# Slpi (Antileukoproteinase), Mus musculus

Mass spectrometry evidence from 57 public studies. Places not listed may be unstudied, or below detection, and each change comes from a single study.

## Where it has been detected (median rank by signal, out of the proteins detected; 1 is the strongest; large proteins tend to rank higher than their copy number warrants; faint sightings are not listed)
  saliva — no. 56 of 2700 (1 study)
  hematopoietic progenitor cells — no. 470 of 6600 (1 study)
  blood serum — no. 210 of 840 (3 studies, 140 to 700)
  stomach — no. 840 of 8000 (2 studies, 230 to 1500)
  synovial fluid — no. 440 of 2000 (1 study)
  blood basophils — no. 840 of 3700 (1 study)
  peritoneal exudate cells — no. 960 of 4700 (1 study)
  Hoxb8-FL cells — no. 750 of 2600 (1 study)
  bronchoalveolar lavage fluid — no. 550 of 1100 (1 study)
  urine — no. 760 of 1200 (2 studies, 160 to 1400)
  colon epithelium (Mus musculus with Citrobacter rodentium) — no. 1900 of 6300 (1 study)
  cerebrospinal fluid — no. 1100 of 1800 (1 study)
  bone marrow neutrophils — no. 1600 of 3700 (2 studies, 1300 to 1900)
  spleen — no. 2500 of 7900 (4 studies, 1800 to 3800)
  femur — no. 1900 of 3700 (2 studies, 750 to 3100)
  blood myeloid cells — no. 2700 of 6000 (1 study)
  pelvis — no. 2700 of 6100 (1 study)
  peritoneal mast cells — no. 2400 of 4700 (1 study)
  thoracic aorta — no. 3300 of 7900 (1 study)
  forearm bone — no. 3100 of 6400 (1 study)
  colon epithelial cells — no. 3200 of 6800 (3 studies, 2500 to 3300)
  intestinal epithelial cells — no. 3500 of 7300 (1 study)
  calvaria — no. 2800 of 4600 (1 study)
  AML cells — no. 3200 of 5600 (1 study)
  lung — no. 4000 of 7900 (3 studies, 2300 to 5600)
  colon — no. 4300 of 8800 (1 study)
  CD4+ T cells — no. 4500 of 7100 (1 study)
  lung fibroblasts — no. 4800 of 7100 (1 study)

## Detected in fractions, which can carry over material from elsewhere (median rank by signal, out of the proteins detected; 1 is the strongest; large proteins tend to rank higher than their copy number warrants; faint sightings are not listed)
  blood serum, depleted of abundant proteins — no. 12 of 1700 (2 studies, 7 to 16)
  blood serum, LDL — no. 36 of 400 (1 study)
  blood serum, VLDL — no. 75 of 960 (1 study)
  keratinocytes, culture medium — no. 51 of 330 (1 study)
  blood serum, chylomicrons — no. 67 of 320 (1 study)
  blood plasma, extracellular vesicles — no. 320 of 1500 (1 study)
  bone marrow neutrophils, neutrophil extracellular traps (Mus musculus with SFTS virus) — no. 590 of 4200 (1 study)
  MC3T3-E1 cells, matrix vesicles — no. 420 of 1600 (1 study)
  bone marrow neutrophils, neutrophil extracellular traps — no. 780 of 4600 (1 study)
  primary hepatocytes, culture medium — no. 700 of 2900 (1 study)
  bone marrow, membranes — no. 1600 of 8500 (1 study)
  lung, nuclear extract — no. 2100 of 7400 (1 study)

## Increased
  low-quality vs standard-quality feeder layer, medium at 6 h [conditioned medium of lethally irradiated mouse 3T3-J2 fibroblast feeder cells]: 9-fold (n=3)
  low-quality vs standard-quality feeder layer, medium at 16 h [conditioned medium of lethally irradiated mouse 3T3-J2 fibroblast feeder cells]: 11-fold (n=3)
  Compound 27 Elovl1 inhibitor (7 days) vs vehicle [membrane fraction of bone marrow cells from INR leukemic mice co-cultured with bone marrow endothelial cells]: 2.5-fold (n=3)
  LPS (48 h) vs unchallenged, wild type mice [bronchoalveolar lavage fluid of mice]: 4.8-fold
  LPS (48 h) vs unchallenged, mannose receptor knockout mice [bronchoalveolar lavage fluid of mice]: 5.9-fold
  epithelial Dhps deletion vs floxed control, both infected with Citrobacter rodentium [isolated colonic epithelial cells of mice]: quantified only in Dhps KO infected (n=3)
  wild-type C. rodentium-attached cells (6 dpi) vs uninfected [EpCAM+ colonic epithelial cells sorted from distal colon of C57BL/6 mice]: 6.2-fold (n=3)
  CRM12 C. rodentium-attached cells (6 dpi) vs uninfected [EpCAM+ colonic epithelial cells sorted from distal colon of C57BL/6 mice]: 5.9-fold (n=3)
  C. rodentium-attached vs non-attached cells, wild-type infection at 6 dpi [EpCAM+ colonic epithelial cells sorted from distal colon of C57BL/6 mice]: 2.4-fold (n=3)
  C. rodentium-attached vs non-attached cells, CRM12 infection at 6 dpi [EpCAM+ colonic epithelial cells sorted from distal colon of C57BL/6 mice]: 1.9-fold (n=3)
  wild-type Citrobacter rodentium infection vs uninfected [intestinal epithelial cells isolated from the colon of mice]: 12-fold (n=2)
  infection with Citrobacter rodentium lacking Map and EspF vs uninfected [intestinal epithelial cells isolated from the colon of mice]: 5.3-fold (n=2)
  450 mOsm/l medium vs 350 mOsm/l control, both at 37 °C [quiescent primary lung fibroblasts from mice, grown to confluence in culture]: 2.5-fold (n=2)
  32 °C vs 37 °C, both in 350 mOsm/l medium [quiescent primary lung fibroblasts from mice, grown to confluence in culture]: 2-fold (n=2)
  day 21 vs day 7 of osteogenic differentiation [matrix vesicles isolated from extracellular matrix of MC3T3-E1 mouse osteoblast cultures]: 1.4-fold (n=3)
  IFN-γ and LPS (24 h) vs untreated [mouse RAW264.7 macrophage cell line]: 5.3-fold (n=3, technical repeats)
  imiquimod with vehicle gel vs vehicle gel only [back skin of adult mice]: quantified only in IMQ + vehicle (n=6)
  4 weeks vs 1 week of age [spleen of C57BL/6J mice]: 1.6-fold (n=10)
  8 weeks vs 4 weeks of age [spleen of C57BL/6J mice]: 1.5-fold (n=10)

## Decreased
  trametinib plus nintedanib (3 days) vs untreated [secreted proteins in concentrated culture supernatant of mouse 9091 pancreatic cancer cells]: 2.3-fold (n=3)
  3 Gy X-ray vs 0 Gy, 1 day after irradiation [serum of mice]: 1.5-fold (n=4)
  St8sia4 knockout vs wild type [inflammatory monocytes isolated from bone marrow of mice]: 2.6-fold (n=4)
  CD3/CD28 stimulation for 48 h vs not stimulated, Foxk1 knockout [CD8+ T cells from wild-type mice]: quantified only in KO unstimulated (n=4)
  medium from Atg7 knockout adipocytes vs medium from wild type adipocytes, both on high-fat diet [medium conditioned for 24 h by gonadal white adipose tissue adipocytes from high-fat-diet-fed mice]: 4.2-fold (n=4)
  bleomycin (21 days) vs PBS, in wild type [lung of adult C57BL/6J mice]: 1.5-fold (n=3)
  DMXAA (4 h) vs DMSO [serum-free conditioned medium of mouse RAW264.7 macrophage cells]: 5.4-fold (n=3)
  zileuton vs vehicle gel, both with imiquimod [back skin of adult mice]: 1.8-fold (n=6)
  cligosiban vs vehicle gel, both with imiquimod [back skin of adult mice]: 2.1-fold (n=6)
  anti-IL-17RA antibody vs vehicle gel, both with imiquimod [back skin of adult mice]: 2.2-fold (n=6)

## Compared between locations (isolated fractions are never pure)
  lung vs liver, ZT7 [Mus musculus nuclear extract]: quantified only in Lung ZT7 (n=3)